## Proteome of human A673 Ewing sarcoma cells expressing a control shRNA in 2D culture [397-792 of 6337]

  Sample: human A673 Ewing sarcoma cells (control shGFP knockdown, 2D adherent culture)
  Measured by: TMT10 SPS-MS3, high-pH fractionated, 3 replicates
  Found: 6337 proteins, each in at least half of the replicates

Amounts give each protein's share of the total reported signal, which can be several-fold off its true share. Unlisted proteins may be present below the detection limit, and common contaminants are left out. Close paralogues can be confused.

397. MTCH2, Mitochondrial carrier homolog 2 [Q9Y6C9]	0.057%
398. IARS2, Isoleucine--tRNA ligase, mitochondrial [Q9NSE4]	0.057%
399. RAB2A, Ras-related protein Rab-2A [P61019]	0.057%
400. HEATR1, HEAT repeat-containing protein 1 [Q9H583]	0.057%
401. CACYBP, Calcyclin-binding protein [Q9HB71]	0.057%
402. DYNC1LI1, Cytoplasmic dynein 1 light intermediate chain 1 [Q9Y6G9]	0.057%
403. EIF3E, Eukaryotic translation initiation factor 3 subunit E [P60228]	0.057%
404. UGGT1, UDP-glucose:glycoprotein glucosyltransferase 1 [Q9NYU2]	0.057%
405. ATP5PB, ATP synthase peripheral stalk subunit b, mitochondrial [P24539]	0.057%
406. ZMPSTE24, CAAX prenyl protease 1 homolog [O75844]	0.057%
407. ANXA1, Annexin A1 [P04083]	0.057%
408. PPA1, Inorganic pyrophosphatase [Q15181]	0.057%
409. KPNA2, Importin subunit alpha-1 [P52292]	0.057%
410. PYGB, Glycogen phosphorylase, brain form [P11216]	0.057%
411. ESD, S-formylglutathione hydrolase [P10768]	0.056%
412. FBL, rRNA 2'-O-methyltransferase fibrillarin [P22087]	0.056%
413. ADAR, Double-stranded RNA-specific adenosine deaminase [P55265]	0.056%
414. ATAD3A, ATPase family AAA domain-containing protein 3A [Q9NVI7]	0.056%
415. PAPSS1, Bifunctional 3'-phosphoadenosine 5'-phosphosulfate synthase 1 [O43252]	0.056%
416. ACTN1, Alpha-actinin-1 [P12814]	0.056%
417. RAB11B, Ras-related protein Rab-11B [Q15907]	0.056%
418. FERMT3, Fermitin family homolog 3 [Q86UX7]	0.056%
419. BZW2, eIF5-mimic protein 1 [Q9Y6E2]	0.055%
420. RCC2, Protein RCC2 [Q9P258]	0.055%
421. AP1B1, AP-1 complex subunit beta-1 [Q10567]	0.055%
422. GSR, Glutathione reductase, mitochondrial [P00390]	0.055%
423. PSMA5, Proteasome subunit alpha type-5 [P28066]	0.055%
424. RTCB, RNA-splicing ligase RtcB homolog [Q9Y3I0]	0.055%
425. HNRNPL, Heterogeneous nuclear ribonucleoprotein L [P14866]	0.055%
426. RPL35A, Large ribosomal subunit protein eL33 [P18077]	0.055%
427. RDX, Radixin [P35241]	0.055%
428. UAP1, UDP-N-acetylhexosamine pyrophosphorylase [Q16222]	0.055%
429. PSMC5, 26S proteasome regulatory subunit 8 [P62195]	0.054%
430. SFPQ, Splicing factor, proline- and glutamine-rich [P23246]	0.054%
431. LBR, Delta(14)-sterol reductase LBR [Q14739]	0.054%
432. PPP1CA, Serine/threonine-protein phosphatase PP1-alpha catalytic subunit [P62136]	0.054%
433. ZRANB2, Zinc finger Ran-binding domain-containing protein 2 [O95218]	0.054%
434. CYRIB, CYFIP-related Rac1 interactor B [Q9NUQ9]	0.054%
435. DPYSL5, Dihydropyrimidinase-related protein 5 [Q9BPU6]	0.054%
436. SUGT1, Protein SGT1 homolog [Q9Y2Z0]	0.054%
437. PSMC3, 26S proteasome regulatory subunit 6A [P17980]	0.054%
438. RRP12, RRP12-like protein [Q5JTH9]	0.054%
439. RAB14, Ras-related protein Rab-14 [P61106]	0.054%
440. TIMM44, Mitochondrial import inner membrane translocase subunit TIM44 [O43615]	0.054%
441. DLD, Dihydrolipoyl dehydrogenase, mitochondrial [P09622]	0.054%
442. ESYT1, Extended synaptotagmin-1 [Q9BSJ8]	0.053%
443. IFI16, Gamma-interferon-inducible protein 16 [Q16666]	0.053%
444. MACROH2A1, Core histone macro-H2A.1 [O75367]	0.053%
445. ARHGEF1, Rho guanine nucleotide exchange factor 1 [Q92888]	0.053%
446. PSMC1, 26S proteasome regulatory subunit 4 [P62191]	0.053%
447. ARHGDIB, Rho GDP-dissociation inhibitor 2 [P52566]	0.053%
448. CSRP1, Cysteine and glycine-rich protein 1 [P21291]	0.053%
449. RPSA, Small ribosomal subunit protein uS2 [P08865]	0.052%
450. ATXN10, Ataxin-10 [Q9UBB4]	0.052%
451. XRN2, 5'-3' exoribonuclease 2 [Q9H0D6]	0.052%
452. PSMD3, 26S proteasome non-ATPase regulatory subunit 3 [O43242]	0.052%
453. USP14, Ubiquitin carboxyl-terminal hydrolase 14 [P54578]	0.052%
454. WARS1, Tryptophan--tRNA ligase, cytoplasmic [P23381]	0.052%
455. PDS5A, Sister chromatid cohesion protein PDS5 homolog A [Q29RF7]	0.052%
456. ATP6V1A, V-type proton ATPase catalytic subunit A [P38606]	0.052%
457. SRSF7, Serine/arginine-rich splicing factor 7 [Q16629]	0.052%
458. VAPA, Vesicle-associated membrane protein-associated protein A [Q9P0L0]	0.052%
459. HK1, Hexokinase-1 [P19367]	0.052%
460. NOMO2, BOS complex subunit NOMO2 [Q5JPE7]	0.052%
461. COPG1, Coatomer subunit gamma-1 [Q9Y678]	0.051%
462. RPS9, Small ribosomal subunit protein uS4 [P46781]	0.051%
463. ACTC1, Actin, alpha cardiac muscle 1 [P68032]	0.051%
464. PSMA4, Proteasome subunit alpha type-4 [P25789]	0.051%
465. CUL4B, Cullin-4B [Q13620]	0.051%
466. MTDH, Protein LYRIC [Q86UE4]	0.051%
467. TUBA1A, Tubulin alpha-1A chain [Q71U36]	0.051%
468. ARHGDIA, Rho GDP-dissociation inhibitor 1 [P52565]	0.051%
469. IDH2, Isocitrate dehydrogenase [NADP], mitochondrial [P48735]	0.051%
470. QARS1, Glutamine--tRNA ligase [P47897]	0.051%
471. PPP5C, Serine/threonine-protein phosphatase 5 [P53041]	0.051%
472. RRM1, Ribonucleoside-diphosphate reductase large subunit [P23921]	0.05%
473. OGDH, 2-oxoglutarate dehydrogenase complex component E1 [Q02218]	0.05%
474. IMPDH2, Inosine-5'-monophosphate dehydrogenase 2 [P12268]	0.05%
475. BZW1, eIF5-mimic protein 2 [Q7L1Q6]	0.05%
476. PRPF6, Pre-mRNA-processing factor 6 [O94906]	0.05%
477. EIF5A, Eukaryotic translation initiation factor 5A-1 [P63241]	0.05%
478. VDAC3, Non-selective voltage-gated ion channel VDAC3 [Q9Y277]	0.05%
479. APEX1, DNA repair nuclease/redox regulator APEX1 [P27695]	0.05%
480. LMAN1, Protein ERGIC-53 [P49257]	0.05%
481. ARPC2, Actin-related protein 2/3 complex subunit 2 [O15144]	0.05%
482. UMPS, Uridine 5'-monophosphate synthase [P11172]	0.05%
483. PFAS, Phosphoribosylformylglycinamidine synthase [O15067]	0.05%
484. OPA1, Dynamin-like GTPase OPA1, mitochondrial [O60313]	0.05%
485. KIF11, Kinesin-like protein KIF11 [P52732]	0.05%
486. ATP1B3, Sodium/potassium-transporting ATPase subunit beta-3 [P54709]	0.05%
487. POLR2A, DNA-directed RNA polymerase II subunit RPB1 [P24928]	0.05%
488. TPP2, Tripeptidyl-peptidase 2 [P29144]	0.049%
489. RAD50, DNA repair protein RAD50 [Q92878]	0.049%
490. POR, NADPH--cytochrome P450 reductase [P16435]	0.049%
491. RPS15A, Small ribosomal subunit protein uS8 [P62244]	0.049%
492. AKR1C3, Aldo-keto reductase family 1 member C3 [P42330]	0.049%
493. CUL1, Cullin-1 [Q13616]	0.049%
494. TTLL12, Tubulin--tyrosine ligase-like protein 12 [Q14166]	0.049%
495. CKB, Creatine kinase B-type [P12277]	0.049%
496. SF3A1, Splicing factor 3A subunit 1 [Q15459]	0.049%
497. EPB41L2, Band 4.1-like protein 2 [O43491]	0.049%
498. CNOT1, CCR4-NOT transcription complex subunit 1 [A5YKK6]	0.049%
499. FADS2, Acyl-CoA 6-desaturase [O95864]	0.049%
500. PREP, Prolyl endopeptidase [P48147]	0.049%
501. HADHB, Trifunctional enzyme subunit beta, mitochondrial [P55084]	0.049%
502. EIF3D, Eukaryotic translation initiation factor 3 subunit D [O15371]	0.048%
503. ME1, NADP-dependent malic enzyme [P48163]	0.048%
504. STMN1, Stathmin [P16949]	0.048%
505. RAB18, Ras-related protein Rab-18 [Q9NP72]	0.048%
506. ALCAM, CD166 antigen [Q13740]	0.048%
507. AP3B1, AP-3 complex subunit beta-1 [O00203]	0.048%
508. ACTR1A, Alpha-centractin [P61163]	0.048%
509. SRP54, Signal recognition particle subunit SRP54 [P61011]	0.048%
510. CDK1, Cyclin-dependent kinase 1 [P06493]	0.048%
511. GSTM3, Glutathione S-transferase Mu 3 [P21266]	0.048%
512. SDHA, Succinate dehydrogenase [ubiquinone] flavoprotein subunit, mitochondrial [P31040]	0.048%
513. RPL14, Large ribosomal subunit protein eL14 [P50914]	0.048%
514. ACTR2, Actin-related protein 2 [P61160]	0.048%
515. SRRM1, Serine/arginine repetitive matrix protein 1 [Q8IYB3]	0.048%
516. PNP, Purine nucleoside phosphorylase [P00491]	0.048%
517. HNRNPD, Heterogeneous nuclear ribonucleoprotein D0 [Q14103]	0.047%
518. IDE, Insulin-degrading enzyme [P14735]	0.047%
519. NUP205, Nuclear pore complex protein Nup205 [Q92621]	0.047%
520. NOP2, 28S rRNA (cytosine(4447)-C(5))-methyltransferase [P46087]	0.047%
521. GOT1, Aspartate aminotransferase, cytoplasmic [P17174]	0.047%
522. HMGCS1, Hydroxymethylglutaryl-CoA synthase, cytoplasmic [Q01581]	0.047%
523. CDC42, Cell division control protein 42 homolog [P60953]	0.047%
524. KDM1A, Lysine-specific histone demethylase 1A [O60341]	0.047%
525. DNM2, Dynamin-2 [P50570]	0.047%
526. NCAM2, Neural cell adhesion molecule 2 [O15394]	0.046%
527. ZC3H18, Zinc finger CCCH domain-containing protein 18 [Q86VM9]	0.046%
528. AHSA1, Activator of 90 kDa heat shock protein ATPase homolog 1 [O95433]	0.046%
529. PPIG, Peptidyl-prolyl cis-trans isomerase G [Q13427]	0.046%
530. DDX6, Probable ATP-dependent RNA helicase DDX6 [P26196]	0.046%
531. GLUD1, Glutamate dehydrogenase 1, mitochondrial [P00367]	0.046%
532. PCBP2, Poly(rC)-binding protein 2 [Q15366]	0.046%
533. CCAR2, Cell cycle and apoptosis regulator protein 2 [Q8N163]	0.046%
534. UQCRC2, Cytochrome b-c1 complex subunit 2, mitochondrial [P22695]	0.046%
535. NLN, Neurolysin, mitochondrial [Q9BYT8]	0.046%
536. SRSF1, Serine/arginine-rich splicing factor 1 [Q07955]	0.046%
537. ALDH9A1, 4-trimethylaminobutyraldehyde dehydrogenase [P49189]	0.046%
538. HADH, Hydroxyacyl-coenzyme A dehydrogenase, mitochondrial [Q16836]	0.046%
539. RNPS1, RNA-binding protein with serine-rich domain 1 [Q15287]	0.046%
540. AMPD2, AMP deaminase 2 [Q01433]	0.045%
541. PDIA6, Protein disulfide-isomerase A6 [Q15084]	0.045%
542. RECQL, ATP-dependent DNA helicase Q1 [P46063]	0.045%
543. AHCYL1, S-adenosylhomocysteine hydrolase-like protein 1 [O43865]	0.045%
544. IPO4, Importin-4 [Q8TEX9]	0.045%
545. CLUH, Clustered mitochondria protein homolog [O75153]	0.045%
546. CLIC4, Chloride intracellular channel protein 4 [Q9Y696]	0.045%
547. RPS23, Small ribosomal subunit protein uS12 [P62266]	0.045%
548. SEPTIN7, Septin-7 [Q16181]	0.045%
549. PITPNB, Phosphatidylinositol transfer protein beta isoform [P48739]	0.045%
550. SAR1A, Small COPII coat GTPase SAR1A [Q9NR31]	0.045%
551. PSMD13, 26S proteasome non-ATPase regulatory subunit 13 [Q9UNM6]	0.045%
552. ABCF1, ATP-binding cassette sub-family F member 1 [Q8NE71]	0.044%
553. STAT1, Signal transducer and activator of transcription 1-alpha/beta [P42224]	0.044%
554. H2AX, Histone H2AX [P16104]	0.044%
555. PSMD12, 26S proteasome non-ATPase regulatory subunit 12 [O00232]	0.044%
556. RRM2, Ribonucleoside-diphosphate reductase subunit M2 [P31350]	0.044%
557. EEF1B2, Elongation factor 1-beta [P24534]	0.044%
558. AP2A1, AP-2 complex subunit alpha-1 [O95782]	0.044%
559. CDC37, Hsp90 co-chaperone Cdc37 [Q16543]	0.044%
560. RPS7, Small ribosomal subunit protein eS7 [P62081]	0.044%
561. RPL8, Large ribosomal subunit protein uL2 [P62917]	0.044%
562. ACIN1, Apoptotic chromatin condensation inducer in the nucleus [Q9UKV3]	0.044%
563. CAPRIN1, Caprin-1 [Q14444]	0.044%
564. IPO9, Importin-9 [Q96P70]	0.044%
565. ARCN1, Coatomer subunit delta [P48444]	0.044%
566. SUPT5H, Transcription elongation factor SPT5 [O00267]	0.044%
567. SEC23IP, SEC23-interacting protein [Q9Y6Y8]	0.044%
568. CHORDC1, Cysteine and histidine-rich domain-containing protein 1 [Q9UHD1]	0.044%
569. NDUFS1, NADH-ubiquinone oxidoreductase 75 kDa subunit, mitochondrial [P28331]	0.043%
570. PRDX3, Thioredoxin-dependent peroxide reductase, mitochondrial [P30048]	0.043%
571. RAB6A, Ras-related protein Rab-6A [P20340]	0.043%
572. PPP2R2A, Serine/threonine-protein phosphatase 2A 55 kDa regulatory subunit B alpha isoform [P63151]	0.043%
573. BLMH, Bleomycin hydrolase [Q13867]	0.043%
574. RO60, RNA-binding protein RO60 [P10155]	0.043%
575. ARHGEF2, Rho guanine nucleotide exchange factor 2 [Q92974]	0.043%
576. LIG1, DNA ligase 1 [P18858]	0.043%
577. DCTN1, Dynactin subunit 1 [Q14203]	0.043%
578. KHSRP, Far upstream element-binding protein 2 [Q92945]	0.043%
579. EIF3M, Eukaryotic translation initiation factor 3 subunit M [Q7L2H7]	0.043%
580. UBE2O, (E3-independent) E2 ubiquitin-conjugating enzyme [Q9C0C9]	0.043%
581. CYP4F22, Ultra-long-chain fatty acid omega-hydroxylase [Q6NT55]	0.042%
582. NME1, Nucleoside diphosphate kinase A [P15531]	0.042%
583. PRPF19, Pre-mRNA-processing factor 19 [Q9UMS4]	0.042%
584. DHCR7, 7-dehydrocholesterol reductase [Q9UBM7]	0.042%
585. ACO1, Cytoplasmic aconitate hydratase [P21399]	0.042%
586. DHX36, ATP-dependent DNA/RNA helicase DHX36 [Q9H2U1]	0.042%
587. ACAT2, Acetyl-CoA acetyltransferase, cytosolic [Q9BWD1]	0.042%
588. EIF2S2, Eukaryotic translation initiation factor 2 subunit 2 [P20042]	0.042%
589. VPS35, Vacuolar protein sorting-associated protein 35 [Q96QK1]	0.042%
590. RALY, RNA-binding protein Raly [Q9UKM9]	0.042%
591. CEBPZ, CCAAT/enhancer-binding protein zeta [Q03701]	0.042%
592. ATP2B1, Plasma membrane calcium-transporting ATPase 1 [P20020]	0.042%
593. MAGOH, Protein mago nashi homolog [P61326]	0.042%
594. SREK1, Splicing regulatory glutamine/lysine-rich protein 1 [Q8WXA9]	0.041%
595. DDX18, ATP-dependent RNA helicase DDX18 [Q9NVP1]	0.041%
596. RPL10, Large ribosomal subunit protein uL16 [P27635]	0.041%
597. SRPRA, Signal recognition particle receptor subunit alpha [P08240]	0.041%
598. AHNAK, Neuroblast differentiation-associated protein AHNAK [Q09666]	0.041%
599. IL1RAP, Interleukin-1 receptor accessory protein [Q9NPH3]	0.041%
600. PSMA1, Proteasome subunit alpha type-1 [P25786]	0.041%
601. SSBP1, Single-stranded DNA-binding protein, mitochondrial [Q04837]	0.041%
602. BOP1, Ribosome biogenesis protein BOP1 [Q14137]	0.041%
603. RHOA, Transforming protein RhoA [P61586]	0.041%
604. TBRG4, FAST kinase domain-containing protein 4 [Q969Z0]	0.041%
605. ARF3, ADP-ribosylation factor 3 [P61204]	0.041%
606. SYNE2, Nesprin-2 [Q8WXH0]	0.041%
607. NSDHL, Sterol-4-alpha-carboxylate 3-dehydrogenase, decarboxylating [Q15738]	0.041%
608. ACADVL, Very long-chain specific acyl-CoA dehydrogenase, mitochondrial [P49748]	0.041%
609. MYO1B, Unconventional myosin-Ib [O43795]	0.041%
610. EIF3H, Eukaryotic translation initiation factor 3 subunit H [O15372]	0.041%
611. PRKCB, Protein kinase C beta type [P05771]	0.041%
612. FNDC3A, Fibronectin type-III domain-containing protein 3A [Q9Y2H6]	0.041%
613. TRIP12, E3 ubiquitin-protein ligase TRIP12 [Q14669]	0.041%
614. DNAJA2, DnaJ homolog subfamily A member 2 [O60884]	0.04%
615. GPATCH8, G patch domain-containing protein 8 [Q9UKJ3]	0.04%
616. ARPC1A, Actin-related protein 2/3 complex subunit 1A [Q92747]	0.04%
617. RAB21, Ras-related protein Rab-21 [Q9UL25]	0.04%
618. RPL30, Large ribosomal subunit protein eL30 [P62888]	0.04%
619. TES, Testin [Q9UGI8]	0.04%
620. SRPRB, Signal recognition particle receptor subunit beta [Q9Y5M8]	0.04%
621. COX4I1, Cytochrome c oxidase subunit 4 isoform 1, mitochondrial [P13073]	0.04%
622. HDAC2, Histone deacetylase 2 [Q92769]	0.04%
623. RBMX, RNA-binding motif protein, X chromosome [P38159]	0.04%
624. SAMM50, Sorting and assembly machinery component 50 homolog [Q9Y512]	0.04%
625. ABCD3, ATP-binding cassette sub-family D member 3 [P28288]	0.04%
626. RPL15, Large ribosomal subunit protein eL15 [P61313]	0.04%
627. PAFAH1B1, Platelet-activating factor acetylhydrolase IB subunit beta [P43034]	0.04%
628. TOMM40, Mitochondrial import receptor subunit TOM40 homolog [O96008]	0.04%
629. RPS17, Small ribosomal subunit protein eS17 [P08708]	0.04%
630. ATP11C, Phospholipid-transporting ATPase IG [Q8NB49]	0.039%
631. SPART, Spartin [Q8N0X7]	0.039%
632. NDUFA9, NADH dehydrogenase [ubiquinone] 1 alpha subcomplex subunit 9, mitochondrial [Q16795]	0.039%
633. FDFT1, Squalene synthase [P37268]	0.039%
634. EMC1, ER membrane protein complex subunit 1 [Q8N766]	0.039%
635. TBL3, Transducin beta-like protein 3 [Q12788]	0.039%
636. RPS6, Small ribosomal subunit protein eS6 [P62753]	0.039%
637. CRMP1, Dihydropyrimidinase-related protein 1 [Q14194]	0.039%
638. DLAT, Dihydrolipoyllysine-residue acetyltransferase component of pyruvate dehydrogenase complex, mitochondrial [P10515]	0.039%
639. CHD1, Chromodomain-helicase-DNA-binding protein 1 [O14646]	0.039%
640. OXCT1, Succinyl-CoA:3-ketoacid coenzyme A transferase 1, mitochondrial [P55809]	0.039%
641. RPS10, Small ribosomal subunit protein eS10 [P46783]	0.039%
642. SF3B2, Splicing factor 3B subunit 2 [Q13435]	0.039%
643. POLR2B, DNA-directed RNA polymerase II subunit RPB2 [P30876]	0.039%
644. TMED10, Transmembrane emp24 domain-containing protein 10 [P49755]	0.039%
645. SLC1A5, Neutral amino acid transporter B(0) [Q15758]	0.039%
646. FDPS, Farnesyl pyrophosphate synthase [P14324]	0.039%
647. RPL22, Large ribosomal subunit protein eL22 [P35268]	0.038%
648. IPO7, Importin-7 [O95373]	0.038%
649. RAP1B, Ras-related protein Rap-1b [P61224]	0.038%
650. PSME2, Proteasome activator complex subunit 2 [Q9UL46]	0.038%
651. PTPN1, Tyrosine-protein phosphatase non-receptor type 1 [P18031]	0.038%
652. SART3, Spliceosome associated factor 3, U4/U6 recycling protein [Q15020]	0.038%
653. CYB5R3, NADH-cytochrome b5 reductase 3 [P00387]	0.038%
654. ACAT1, Acetyl-CoA acetyltransferase, mitochondrial [P24752]	0.038%
655. EZR, Ezrin [P15311]	0.038%
656. PGM2, Phosphopentomutase [Q96G03]	0.038%
657. ALDH3A2, Aldehyde dehydrogenase family 3 member A2 [P51648]	0.038%
658. THOC2, THO complex subunit 2 [Q8NI27]	0.038%
659. ATP6V1B2, V-type proton ATPase subunit B, brain isoform [P21281]	0.038%
660. SEPTIN2, Septin-2 [Q15019]	0.038%
661. TMPO, Lamina-associated polypeptide 2, isoform alpha [P42166]	0.038%
662. BSG, Basigin [P35613]	0.038%
663. EXOSC10, Exosome complex component 10 [Q01780]	0.038%
664. SPCS2, Signal peptidase complex subunit 2 [Q15005]	0.038%
665. PSMA2, Proteasome subunit alpha type-2 [P25787]	0.038%
666. PRPS1, Ribose-phosphate pyrophosphokinase 1 [P60891]	0.037%
667. RBM25, RNA-binding protein 25 [P49756]	0.037%
668. CAPZA1, F-actin-capping protein subunit alpha-1 [P52907]	0.037%
669. PNPT1, Polyribonucleotide nucleotidyltransferase 1, mitochondrial [Q8TCS8]	0.037%
670. XPNPEP1, Xaa-Pro aminopeptidase 1 [Q9NQW7]	0.037%
671. WDR12, Ribosome biogenesis protein WDR12 [Q9GZL7]	0.037%
672. ACOT7, Cytosolic acyl coenzyme A thioester hydrolase [O00154]	0.037%
673. TOMM70, Mitochondrial import receptor subunit TOM70 [O94826]	0.037%
674. LMAN2, Vesicular integral-membrane protein VIP36 [Q12907]	0.037%
675. SLC25A12, Electrogenic aspartate/glutamate antiporter SLC25A12, mitochondrial [O75746]	0.037%
676. USP9X, Ubiquitin carboxyl-terminal hydrolase 9X [Q93008]	0.037%
677. RPS19, Small ribosomal subunit protein eS19 [P39019]	0.037%
678. ST13, Hsc70-interacting protein [P50502]	0.037%
679. NAMPT, Nicotinamide phosphoribosyltransferase [P43490]	0.037%
680. TMX1, Thioredoxin-related transmembrane protein 1 [Q9H3N1]	0.037%
681. ATL3, Atlastin-3 [Q6DD88]	0.037%
682. SAFB, Scaffold attachment factor B1 [Q15424]	0.036%
683. CAPZB, F-actin-capping protein subunit beta [P47756]	0.036%
684. RPL23A, Large ribosomal subunit protein uL23 [P62750]	0.036%
685. AP3D1, AP-3 complex subunit delta-1 [O14617]	0.036%
686. ADSL, Adenylosuccinate lyase [P30566]	0.036%
687. NPEPPS, Puromycin-sensitive aminopeptidase [P55786]	0.036%
688. DRG1, Developmentally-regulated GTP-binding protein 1 [Q9Y295]	0.036%
689. NSUN2, RNA cytosine C(5)-methyltransferase NSUN2 [Q08J23]	0.036%
690. HELLS, Lymphoid-specific helicase [Q9NRZ9]	0.036%
691. NCAM1, Neural cell adhesion molecule 1 [P13591]	0.036%
692. FTSJ3, pre-rRNA 2'-O-ribose RNA methyltransferase FTSJ3 [Q8IY81]	0.036%
693. BASP1, Brain acid soluble protein 1 [P80723]	0.036%
694. HNRNPH3, Heterogeneous nuclear ribonucleoprotein H3 [P31942]	0.036%
695. SLC25A24, Mitochondrial adenyl nucleotide antiporter SLC25A24 [Q6NUK1]	0.036%
696. UQCRC1, Cytochrome b-c1 complex subunit 1, mitochondrial [P31930]	0.036%
697. NUDT5, ADP-sugar pyrophosphatase [Q9UKK9]	0.036%
698. DDX39B, Spliceosome RNA helicase DDX39B [Q13838]	0.036%
699. RPL12, Large ribosomal subunit protein uL11 [P30050]	0.036%
700. PSMC6, 26S proteasome regulatory subunit 10B [P62333]	0.036%
701. GLS, Glutaminase kidney isoform, mitochondrial [O94925]	0.036%
702. SRSF4, Serine/arginine-rich splicing factor 4 [Q08170]	0.036%
703. OLA1, Obg-like ATPase 1 [Q9NTK5]	0.035%
704. GALNT7, N-acetylgalactosaminyltransferase 7 [Q86SF2]	0.035%
705. SLFN11, Schlafen family member 11 [Q7Z7L1]	0.035%
706. PUM3, Pumilio homolog 3 [Q15397]	0.035%
707. TECR, Very-long-chain enoyl-CoA reductase [Q9NZ01]	0.035%
708. RAB3GAP2, Rab3 GTPase-activating protein non-catalytic subunit [Q9H2M9]	0.035%
709. PLXNB2, Plexin-B2 [O15031]	0.035%
710. DYNC1I2, Cytoplasmic dynein 1 intermediate chain 2 [Q13409]	0.035%
711. GLRX3, Glutaredoxin-3 [O76003]	0.035%
712. VAV1, Proto-oncogene vav [P15498]	0.035%
713. DHX30, ATP-dependent RNA helicase DHX30 [Q7L2E3]	0.035%
714. DDX19A, ATP-dependent RNA helicase DDX19A [Q9NUU7]	0.035%
715. HSD17B10, 3-hydroxyacyl-CoA dehydrogenase type-2 [Q99714]	0.035%
716. CTR9, RNA polymerase-associated protein CTR9 homolog [Q6PD62]	0.035%
717. DNAJA1, DnaJ homolog subfamily A member 1 [P31689]	0.035%
718. FANCI, Fanconi anemia group I protein [Q9NVI1]	0.035%
719. RPL37A, Large ribosomal subunit protein eL43 [P61513]	0.035%
720. RPL11, Large ribosomal subunit protein uL5 [P62913]	0.035%
721. EPHA2, Ephrin type-A receptor 2 [P29317]	0.035%
722. PARK7, Parkinson disease protein 7 [Q99497]	0.034%
723. NUP155, Nuclear pore complex protein Nup155 [O75694]	0.034%
724. TCOF1, Treacle protein [Q13428]	0.034%
725. WDR3, WD repeat-containing protein 3 [Q9UNX4]	0.034%
726. YME1L1, ATP-dependent zinc metalloprotease YME1L1 [Q96TA2]	0.034%
727. TARDBP, TAR DNA-binding protein 43 [Q13148]	0.034%
728. MAPRE1, Microtubule-associated protein RP/EB family member 1 [Q15691]	0.034%
729. RNPEP, Aminopeptidase B [Q9H4A4]	0.034%
730. CBSL, Cystathionine beta-synthase-like protein [P0DN79]	0.034%
731. SCD, Stearoyl-CoA desaturase [O00767]	0.034%
732. BCAT1, Branched-chain-amino-acid aminotransferase, cytosolic [P54687]	0.034%
733. SMU1, WD40 repeat-containing protein SMU1 [Q2TAY7]	0.034%
734. HAT1, Histone acetyltransferase type B catalytic subunit [O14929]	0.034%
735. DKC1, H/ACA ribonucleoprotein complex subunit DKC1 [O60832]	0.034%
736. ENPEP, Glutamyl aminopeptidase [Q07075]	0.034%
737. DSTN, Destrin [P60981]	0.034%
738. DHCR24, Delta(24)-sterol reductase [Q15392]	0.034%
739. ACTL6A, Actin-like protein 6A [O96019]	0.034%
740. NCKAP1, Nck-associated protein 1 [Q9Y2A7]	0.034%
741. HNRNPUL1, Heterogeneous nuclear ribonucleoprotein U-like protein 1 [Q9BUJ2]	0.034%
742. YWHAB, 14-3-3 protein beta/alpha [P31946]	0.034%
743. RPL23, Large ribosomal subunit protein uL14 [P62829]	0.034%
744. RPL18, Large ribosomal subunit protein eL18 [Q07020]	0.034%
745. ELAVL1, ELAV-like protein 1 [Q15717]	0.034%
746. RANGAP1, Ran GTPase-activating protein 1 [P46060]	0.034%
747. GNB1, Guanine nucleotide-binding protein G(I)/G(S)/G(T) subunit beta-1 [P62873]	0.034%
748. YWHAH, 14-3-3 protein eta [Q04917]	0.034%
749. ITPR3, Inositol 1,4,5-trisphosphate-gated calcium channel ITPR3 [Q14573]	0.034%
750. SNX2, Sorting nexin-2 [O60749]	0.033%
751. RPL28, Large ribosomal subunit protein eL28 [P46779]	0.033%
752. BMS1, Ribosome biogenesis protein BMS1 homolog [Q14692]	0.033%
753. SERBP1, SERPINE1 mRNA-binding protein 1 [Q8NC51]	0.033%
754. RBM28, RNA-binding protein 28 [Q9NW13]	0.033%
755. NAA25, N-alpha-acetyltransferase 25, NatB auxiliary subunit [Q14CX7]	0.033%
756. EIF3G, Eukaryotic translation initiation factor 3 subunit G [O75821]	0.033%
757. SPAG9, C-Jun-amino-terminal kinase-interacting protein 4 [O60271]	0.033%
758. CUL3, Cullin-3 [Q13618]	0.033%
759. SEC24C, Protein transport protein Sec24C [P53992]	0.033%
760. CALM1, Calmodulin [P62158]	0.033%
761. CUL2, Cullin-2 [Q13617]	0.033%
762. LARP1, La-related protein 1 [Q6PKG0]	0.033%
763. PSMB5, Proteasome subunit beta type-5 [P28074]	0.033%
764. AP2B1, AP-2 complex subunit beta [P63010]	0.033%
765. PFKL, ATP-dependent 6-phosphofructokinase, liver type [P17858]	0.033%
766. FLII, Protein flightless-1 homolog [Q13045]	0.033%
767. PSMD6, 26S proteasome non-ATPase regulatory subunit 6 [Q15008]	0.033%
768. PSMB1, Proteasome subunit beta type-1 [P20618]	0.033%
769. SRSF5, Serine/arginine-rich splicing factor 5 [Q13243]	0.033%
770. HCFC1, Host cell factor 1 [P51610]	0.032%
771. RAB10, Ras-related protein Rab-10 [P61026]	0.032%
772. AP2M1, AP-2 complex subunit mu [Q96CW1]	0.032%
773. RFC5, Replication factor C subunit 5 [P40937]	0.032%
774. ZC3H13, Zinc finger CCCH domain-containing protein 13 [Q5T200]	0.032%
775. IDH3A, Isocitrate dehydrogenase [NAD] subunit alpha, mitochondrial [P50213]	0.032%
776. NIBAN1, Protein Niban 1 [Q9BZQ8]	0.032%
777. GPS1, COP9 signalosome complex subunit 1 [Q13098]	0.032%
778. RAB5B, Ras-related protein Rab-5B [P61020]	0.032%
779. MRTO4, mRNA turnover protein 4 homolog [Q9UKD2]	0.032%
780. DIS3, Exosome complex exonuclease RRP44 [Q9Y2L1]	0.032%
781. RPLP2, Large ribosomal subunit protein P2 [P05387]	0.032%
782. NACA, Nascent polypeptide-associated complex subunit alpha, muscle-specific form [E9PAV3]	0.032%
783. MAP1A, Microtubule-associated protein 1A [P78559]	0.032%
784. SMS, Spermine synthase [P52788]	0.032%
785. CYP51A1, Lanosterol 14-alpha demethylase [Q16850]	0.032%
786. NCAPG, Condensin complex subunit 3 [Q9BPX3]	0.032%
787. ALG5, Dolichyl-phosphate beta-glucosyltransferase [Q9Y673]	0.032%
788. ATRX, Transcriptional regulator ATRX [P46100]	0.032%
789. CPNE1, Copine-1 [Q99829]	0.032%
790. BRIX1, Ribosome biogenesis protein BRX1 homolog [Q8TDN6]	0.032%
791. ANXA7, Annexin A7 [P20073]	0.032%
792. BAZ1A, Bromodomain adjacent to zinc finger domain protein 1A [Q9NRL2]	0.032%